**Protein composition of human term amnion membrane (1 to 301 of 2112)**

The amnion is the innermost layer of the fetal membranes that surround the fetus. It has no blood vessels and consists of a single epithelial layer resting on a basement membrane and a collagen-rich connective tissue layer with scattered fibroblasts. Amnion was taken immediately after a term delivery, rinsed, ground frozen and extracted with SDS. The digested peptides were fractionated offline at high pH before mass spectrometry, and proteins were quantified by their most intense peptides so that different proteins can be compared with one another.

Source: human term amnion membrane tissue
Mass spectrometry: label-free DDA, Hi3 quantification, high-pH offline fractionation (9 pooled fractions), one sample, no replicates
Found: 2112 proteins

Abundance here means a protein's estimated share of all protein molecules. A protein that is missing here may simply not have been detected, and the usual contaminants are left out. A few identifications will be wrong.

ANXA2 (Annexin A2): 40000 ppm; S100A6 (Protein S100-A6): 39000 ppm; KRT19 (Keratin, type I cytoskeletal 19): 37000 ppm; ACTB/ACTG1 (Actin, cytoplasmic 1): 35000 ppm; DCN (Decorin): 35000 ppm; LUM (Lumican): 28000 ppm; S100A4 (Protein S100-A4): 22000 ppm; HBA1 (Hemoglobin subunit alpha): 21000 ppm; HBB (Hemoglobin subunit beta): 20000 ppm; ALB (Albumin): 20000 ppm; KRT8 (Keratin, type II cytoskeletal 8): 18000 ppm; TGFBI (Transforming growth factor-beta-induced protein ig-h3): 17000 ppm; OGN (Mimecan): 17000 ppm; GAPDH/GAPDHS (Glyceraldehyde-3-phosphate dehydrogenase): 16000 ppm; AHNAK (Neuroblast differentiation-associated protein AHNAK): 16000 ppm; S100A10 (Protein S100-A10): 15000 ppm; LDHA (L-lactate dehydrogenase A chain): 13000 ppm; FN1 (Fibronectin): 13000 ppm; FBN1 (Fibrillin-1): 12000 ppm; ACTC1/ACTA1/ACTA2/… (Actin, alpha cardiac muscle 1): 12000 ppm.
ANXA1 (Annexin A1): 9000 ppm; H4C1 (Histone H4): 9000 ppm; H2AC4/H2AC11/H2AC7/… (Histone H2A type 1-B/E): 8900 ppm; ENO1 (Alpha-enolase): 8400 ppm; COL6A3 (Collagen alpha-3(VI) chain): 7500 ppm; H2BC12/H2BC5/H2BC4/… (Histone H2B type 1-K): 6800 ppm; PKM (Pyruvate kinase PKM): 6700 ppm; COL6A1 (Collagen alpha-1(VI) chain): 6700 ppm; LMNA (Prelamin-A/C): 6700 ppm; VIM (Vimentin): 6700 ppm; COL6A2 (Collagen alpha-2(VI) chain): 6500 ppm; COL1A2 (Collagen alpha-2(I) chain): 6400 ppm; H3-3A/H3C1/H3-4/… (Histone H3.3): 6400 ppm; PPIA (Peptidyl-prolyl cis-trans isomerase A): 6300 ppm; TPI1 (Triosephosphate isomerase): 6100 ppm; S100A11 (Protein S100-A11): 6000 ppm; EEF1A1/EEF1A1P5/EEF1A2 (Elongation factor 1-alpha 1): 5300 ppm; ANXA5 (Annexin A5): 5100 ppm; MIF (Macrophage migration inhibitory factor): 5100 ppm; HBD (Hemoglobin subunit delta): 5000 ppm.
PGK1 (Phosphoglycerate kinase 1): 4800 ppm; YWHAZ (14-3-3 protein zeta/delta): 4400 ppm; PLEC (Plectin): 3900 ppm; SLC2A1 (Solute carrier family 2, facilitated glucose transporter member 1): 3900 ppm; CD59 (CD59 glycoprotein): 3900 ppm; AHNAK2 (Protein AHNAK2): 3700 ppm; EPPK1 (Epiplakin): 3700 ppm; FLNB (Filamin-B): 3400 ppm; MSLN (Mesothelin): 3300 ppm; KRT18 (Keratin, type I cytoskeletal 18): 3100 ppm; LGALS3 (Galectin-3): 3000 ppm; ALDOA (Fructose-bisphosphate aldolase A): 3000 ppm; THBS1 (Thrombospondin-1): 3000 ppm; IGKC (Immunoglobulin kappa constant): 3000 ppm; GSTP1 (Glutathione S-transferase P): 2900 ppm; TAGLN2 (Transgelin-2): 2800 ppm; HBG2 (Hemoglobin subunit gamma-2): 2800 ppm; PGAM1/PGAM2/PGAM4 (Phosphoglycerate mutase 1): 2800 ppm; PDIA3 (Protein disulfide-isomerase A3): 2700 ppm; EZR (Ezrin): 2600 ppm.
CALR (Calreticulin): 2500 ppm; IGHG1 (Immunoglobulin heavy constant gamma 1): 2500 ppm; SFN (14-3-3 protein sigma): 2500 ppm; UPK3BL1/UPK3BL2 (Uroplakin-3b-like protein 1): 2500 ppm; PRDX1 (Peroxiredoxin-1): 2300 ppm; ACTN4 (Alpha-actinin-4): 2300 ppm; CRIP1 (Cysteine-rich protein 1): 2300 ppm; GSN (Gelsolin): 2300 ppm; MFAP5 (Microfibrillar-associated protein 5): 2200 ppm; PFN1 (Profilin-1): 2100 ppm; PRELP (Prolargin): 2100 ppm; DPT (Dermatopontin): 2000 ppm; APOA1 (Apolipoprotein A-I): 2000 ppm; PRDX6 (Peroxiredoxin-6): 2000 ppm; TGM2 (Protein-glutamine gamma-glutamyltransferase 2): 1900 ppm; HBG1 (Hemoglobin subunit gamma-1): 1900 ppm; TPPP3 (Tubulin polymerization-promoting protein family member 3): 1900 ppm; P4HB (Protein disulfide-isomerase): 1900 ppm; HSPA1A/HSPA1B (Heat shock 70 kDa protein 1A): 1900 ppm; SERPINB2 (Plasminogen activator inhibitor 2): 1900 ppm.
LGALS1 (Galectin-1): 1800 ppm; CYB5R1 (NADH-cytochrome b5 reductase 1): 1800 ppm; YWHAE (14-3-3 protein epsilon): 1700 ppm; UPK1B (Uroplakin-1b): 1700 ppm; CFL1 (Cofilin-1): 1700 ppm; PEBP1 (Phosphatidylethanolamine-binding protein 1): 1700 ppm; TF (Serotransferrin): 1700 ppm; RPS27A/UBB/UBC/… (Ubiquitin-ribosomal protein eS31 fusion protein): 1600 ppm; TUBB (Tubulin beta chain): 1600 ppm; CAVIN1 (Caveolae-associated protein 1): 1600 ppm; SERPINA1 (Alpha-1-antitrypsin): 1600 ppm; PRDX5 (Peroxiredoxin-5, mitochondrial): 1600 ppm; PPL (Periplakin): 1500 ppm; DSP (Desmoplakin): 1500 ppm; MFAP2 (Microfibrillar-associated protein 2): 1500 ppm; HSP90B1 (Endoplasmin): 1500 ppm; HSPB1 (Heat shock protein beta-1): 1500 ppm; CAPG (Macrophage-capping protein): 1400 ppm; CD9 (CD9 antigen): 1400 ppm; CAV1/CAV3 (Caveolin-1): 1400 ppm.
ANXA4 (Annexin A4): 1400 ppm; JUP (Junction plakoglobin): 1300 ppm; TNXB (Tenascin-X): 1300 ppm; CALM1/CALM2/CALM3 (Calmodulin-1): 1300 ppm; TUBA1A/TUBA3C/TUBA3D/… (Tubulin alpha-1A chain): 1300 ppm; IGHG2 (Immunoglobulin heavy constant gamma 2): 1300 ppm; TPM4 (Tropomyosin alpha-4 chain): 1300 ppm; VCAN (Versican core protein): 1200 ppm; HSPA5 (Endoplasmic reticulum chaperone BiP): 1200 ppm; PRDX2 (Peroxiredoxin-2): 1200 ppm; TXN (Thioredoxin): 1200 ppm; H1-4/H1-3/H1-2/… (Histone H1.4): 1200 ppm; TUBA4A (Tubulin alpha-4A chain): 1200 ppm; ANXA3 (Annexin A3): 1200 ppm; PPIB (Peptidyl-prolyl cis-trans isomerase B): 1200 ppm; RPL6 (Large ribosomal subunit protein eL6): 1200 ppm; RTN4 (Reticulon-4): 1200 ppm; EVPL (Envoplakin): 1100 ppm; OMD (Osteomodulin): 1100 ppm; COL1A1 (Collagen alpha-1(I) chain): 1100 ppm.
GPI (Glucose-6-phosphate isomerase): 1100 ppm; PLS3 (Plastin-3): 1100 ppm; CRYAB (Alpha-crystallin B chain): 1000 ppm; COL12A1 (Collagen alpha-1(XII) chain): 1000 ppm; CYB5R3 (NADH-cytochrome b5 reductase 3): 1000 ppm; CLIC1 (Chloride intracellular channel protein 1): 1000 ppm; FLNA (Filamin-A): 1000 ppm; TUBB4B (Tubulin beta-4B chain): 1000 ppm; CAPN2 (Calpain-2 catalytic subunit): 1000 ppm; ATP5F1B (ATP synthase F(1) complex subunit beta, mitochondrial): 1000 ppm; HSP90AA1 (Heat shock protein HSP 90-alpha): 1000 ppm; LAMA3 (Laminin subunit alpha-3): 980 ppm; MYL6/MYL1/MYL3 (Myosin light polypeptide 6): 960 ppm; PTGES (Prostaglandin E synthase): 950 ppm; ARHGDIA (Rho GDP-dissociation inhibitor 1): 940 ppm; COL5A2 (Collagen alpha-2(V) chain): 920 ppm; CKB (Creatine kinase B-type): 910 ppm; CANX (Calnexin): 910 ppm; ITGA6 (Integrin alpha-6): 900 ppm; MYH14 (Myosin-14): 900 ppm.
IGLC2/IGLC3/IGLC6/… (Immunoglobulin lambda constant 2): 900 ppm; SPTAN1 (Spectrin alpha chain, non-erythrocytic 1): 880 ppm; PFKP (ATP-dependent 6-phosphofructokinase, platelet type): 870 ppm; ENO2 (Gamma-enolase): 850 ppm; YWHAQ (14-3-3 protein theta): 850 ppm; CAPNS1/CAPNS2 (Calpain small subunit 1): 850 ppm; SERPINH1 (Serpin H1): 850 ppm; FGG (Fibrinogen gamma chain): 840 ppm; CSTB (Cystatin-B): 840 ppm; CRIP2 (Cysteine-rich protein 2): 830 ppm; CALU (Calumenin): 820 ppm; ATP5F1A (ATP synthase F(1) complex subunit alpha, mitochondrial): 810 ppm; HP/HPR (Haptoglobin): 800 ppm; CLTC (Clathrin heavy chain 1): 800 ppm; TES (Testin): 780 ppm; TMED10 (Transmembrane emp24 domain-containing protein 10): 780 ppm; APOA2 (Apolipoprotein A-II): 770 ppm; COL17A1 (Collagen alpha-1(XVII) chain): 770 ppm; NPM1 (Nucleophosmin): 760 ppm; FABP5 (Fatty acid-binding protein 5): 750 ppm.
FGB (Fibrinogen beta chain): 740 ppm; DSG2 (Desmoglein-2): 730 ppm; EEF2 (Elongation factor 2): 730 ppm; CAST (Calpastatin): 730 ppm; FGA (Fibrinogen alpha chain): 720 ppm; ADAMTSL4 (ADAMTS-like protein 4): 710 ppm; SCEL (Sciellin): 710 ppm; UGP2 (UTP--glucose-1-phosphate uridylyltransferase): 700 ppm; CDC42 (Cell division control protein 42 homolog): 700 ppm; VCP (Transitional endoplasmic reticulum ATPase): 690 ppm; CLIC4 (Chloride intracellular channel protein 4): 680 ppm; CAPS (Calcyphosin): 670 ppm; TMEM43 (Transmembrane protein 43): 670 ppm; ITGB4 (Integrin beta-4): 660 ppm; NDRG1 (Protein NDRG1): 660 ppm; HSP90AB1 (Heat shock protein HSP 90-beta): 650 ppm; CLIC3 (Chloride intracellular channel protein 3): 650 ppm; LGALS3BP (Galectin-3-binding protein): 650 ppm; ALCAM (CD166 antigen): 650 ppm; MDH2 (Malate dehydrogenase, mitochondrial): 640 ppm.
RPS4X (Small ribosomal subunit protein eS4, X isoform): 640 ppm; CKAP4 (Cytoskeleton-associated protein 4): 640 ppm; ERO1A (ERO1-like protein alpha): 630 ppm; SPTBN1 (Spectrin beta chain, non-erythrocytic 1): 630 ppm; TALDO1 (Transaldolase): 630 ppm; ARF4 (ADP-ribosylation factor 4): 620 ppm; BGN (Biglycan): 620 ppm; PKP3 (Plakophilin-3): 620 ppm; GDI2 (Rab GDP dissociation inhibitor beta): 620 ppm; VDAC1 (Non-selective voltage-gated ion channel VDAC1): 610 ppm; LAMB3 (Laminin subunit beta-3): 610 ppm; DPYSL2 (Dihydropyrimidinase-related protein 2): 600 ppm; RHOA/RHOB (Transforming protein RhoA): 600 ppm; YWHAB (14-3-3 protein beta/alpha): 600 ppm; PLP2 (Proteolipid protein 2): 600 ppm; TSPO (Translocator protein): 600 ppm; POSTN (Periostin): 600 ppm; RNH1 (Ribonuclease inhibitor): 590 ppm; A2ML1 (Alpha-2-macroglobulin-like protein 1): 590 ppm; CD55 (Complement decay-accelerating factor): 580 ppm.
HSPA8 (Heat shock cognate 71 kDa protein): 580 ppm; MYL12B/MYL12A/MYL9 (Myosin regulatory light chain 12B): 580 ppm; RAC1/RAC3/RAC2 (Ras-related C3 botulinum toxin substrate 1): 570 ppm; PDIA6 (Protein disulfide-isomerase A6): 570 ppm; ABI3BP (Target of Nesh-SH3): 570 ppm; RPL7 (Large ribosomal subunit protein uL30): 570 ppm; TRIM29 (Tripartite motif-containing protein 29): 570 ppm; PRDX4 (Peroxiredoxin-4): 560 ppm; IQGAP1 (Ras GTPase-activating-like protein IQGAP1): 560 ppm; SLC2A3/SLC2A14 (Solute carrier family 2, facilitated glucose transporter member 3): 560 ppm; LY6G6C (Lymphocyte antigen 6 complex locus protein G6c): 560 ppm; RAB1B/RAB1C (Ras-related protein Rab-1B): 560 ppm; CLTB (Clathrin light chain B): 550 ppm; NIBAN2 (Protein Niban 2): 550 ppm; EIF5A/EIF5AL1/EIF5A2 (Eukaryotic translation initiation factor 5A-1): 550 ppm; RPS20 (Small ribosomal subunit protein uS10): 550 ppm; HNRNPK (Heterogeneous nuclear ribonucleoprotein K): 550 ppm; GANAB (Neutral alpha-glucosidase AB): 540 ppm; VDAC2 (Non-selective voltage-gated ion channel VDAC2): 540 ppm; RPS19 (Small ribosomal subunit protein eS19): 540 ppm.
MACROH2A1 (Core histone macro-H2A.1): 530 ppm; XPO7 (Exportin-7): 530 ppm; AGR3 (Anterior gradient protein 3): 530 ppm; ACTN1 (Alpha-actinin-1): 530 ppm; RPL19 (Large ribosomal subunit protein eL19): 520 ppm; UBA1 (Ubiquitin-like modifier-activating enzyme 1): 520 ppm; A2M (Alpha-2-macroglobulin): 520 ppm; PSAP (Prosaposin): 520 ppm; MARCKS (Myristoylated alanine-rich C-kinase substrate): 510 ppm; CAP1/CAP2 (Adenylyl cyclase-associated protein 1): 510 ppm; ARF3/ARF1 (ADP-ribosylation factor 3): 510 ppm; PYGL (Glycogen phosphorylase, liver form): 510 ppm; RPS3A (Small ribosomal subunit protein eS1): 510 ppm; RPLP1 (Large ribosomal subunit protein P1): 510 ppm; RPS16 (Small ribosomal subunit protein uS9): 510 ppm; ATIC (Bifunctional purine biosynthesis protein ATIC): 500 ppm; GLUD1/GLUD2 (Glutamate dehydrogenase 1, mitochondrial): 500 ppm; RPS9 (Small ribosomal subunit protein uS4): 500 ppm; RPLP0/RPLP0P6 (Large ribosomal subunit protein uL10): 490 ppm; NME2/NME2P1 (Nucleoside diphosphate kinase B): 490 ppm.
RAB10 (Ras-related protein Rab-10): 490 ppm; RPL18 (Large ribosomal subunit protein eL18): 490 ppm; ERLIN2 (Erlin-2): 490 ppm; RPL10A (Large ribosomal subunit protein uL1): 480 ppm; COL4A1/COL4A5 (Collagen alpha-1(IV) chain): 480 ppm; H1-0 (Histone H1.0): 480 ppm; RPS5 (Small ribosomal subunit protein uS7): 470 ppm; RPL23 (Large ribosomal subunit protein uL14): 470 ppm; DSTN (Destrin): 470 ppm; RAN (GTP-binding nuclear protein Ran): 470 ppm; MDH1 (Malate dehydrogenase, cytoplasmic): 470 ppm; H2BC11/H2BC17/H2BC3/… (Histone H2B type 1-J): 470 ppm; CTSB (Cathepsin B): 460 ppm; HNRNPA2B1 (Heterogeneous nuclear ribonucleoproteins A2/B1): 460 ppm; RPL18A (Large ribosomal subunit protein eL20): 460 ppm; TECR (Very-long-chain enoyl-CoA reductase): 460 ppm; PGRMC1 (Membrane-associated progesterone receptor component 1): 460 ppm; RPLP2 (Large ribosomal subunit protein P2): 450 ppm; EMILIN2 (EMILIN-2): 450 ppm; ADIRF (Adipogenesis regulatory factor): 450 ppm.
HMGB1/HMGB1P1 (High mobility group protein B1): 450 ppm; EHD2 (EH domain-containing protein 2): 450 ppm; PGRMC2 (Membrane-associated progesterone receptor component 2): 440 ppm; RPL4 (Large ribosomal subunit protein uL4): 430 ppm; BLVRB (Flavin reductase (NADPH)): 430 ppm; DECR1 (2,4-dienoyl-CoA reductase [(3E)-enoyl-CoA-producing], mitochondrial): 430 ppm; PRKCSH (Glucosidase 2 subunit beta): 430 ppm; SERPINE2 (Glia-derived nexin): 420 ppm; RAD23B (UV excision repair protein RAD23 homolog B): 420 ppm; RPSA (Small ribosomal subunit protein uS2): 420 ppm; GNAS/GNAL (Guanine nucleotide-binding protein G(s) subunit alpha isoforms short): 420 ppm; HPX (Hemopexin): 420 ppm; DPYSL3 (Dihydropyrimidinase-related protein 3): 420 ppm; ITGB1 (Integrin beta-1): 420 ppm; MACF1 (Microtubule-actin cross-linking factor 1, isoforms 1/2/3/4/5): 420 ppm; PCBP1 (Poly(rC)-binding protein 1): 420 ppm; EEF1G (Elongation factor 1-gamma): 410 ppm; PFKL (ATP-dependent 6-phosphofructokinase, liver type): 410 ppm; PLCD1 (1-phosphatidylinositol 4,5-bisphosphate phosphodiesterase delta-1): 410 ppm; SH3BGRL3 (SH3 domain-binding glutamic acid-rich-like protein 3): 410 ppm.
C3 (Complement C3): 400 ppm; LAMC1 (Laminin subunit gamma-1): 400 ppm; RPL14 (Large ribosomal subunit protein eL14): 400 ppm; RPS14 (Small ribosomal subunit protein uS11): 400 ppm; NID1 (Nidogen-1): 400 ppm; RPN1 (Dolichyl-diphosphooligosaccharide--protein glycosyltransferase subunit 1): 400 ppm; VAPA (Vesicle-associated membrane protein-associated protein A): 390 ppm; MYH9 (Myosin-9): 390 ppm; LMAN1 (Protein ERGIC-53): 390 ppm; RPS15A (Small ribosomal subunit protein uS8): 390 ppm; PARK7 (Parkinson disease protein 7): 390 ppm; COL7A1 (Collagen alpha-1(VII) chain): 390 ppm; PRG2 (Bone marrow proteoglycan): 390 ppm; RPS18 (Small ribosomal subunit protein uS13): 390 ppm; TPP1 (Tripeptidyl-peptidase 1): 390 ppm; RPL12 (Large ribosomal subunit protein uL11): 390 ppm; GSTO1 (Glutathione S-transferase omega-1): 380 ppm; ZNF185 (Zinc finger protein 185): 380 ppm; VTN (Vitronectin): 380 ppm; TMED2 (Transmembrane emp24 domain-containing protein 2): 380 ppm.
CAVIN3 (Caveolae-associated protein 3): 380 ppm.

Epithelial keratins 19, 8 and 18 rank near the top alongside annexin A2, S100-A6, the small leucine-rich proteoglycans decorin, lumican and mimecan, TGFBI, fibronectin, fibrillin-1 and collagen VI chains, which reflects the membrane's two layers. Because amnion itself is avascular, the hemoglobin chains and albumin most likely come from blood left on the membrane after delivery. Fibrillar collagens may rank lower than their true share, since heavily cross-linked matrix is hard to extract and digest.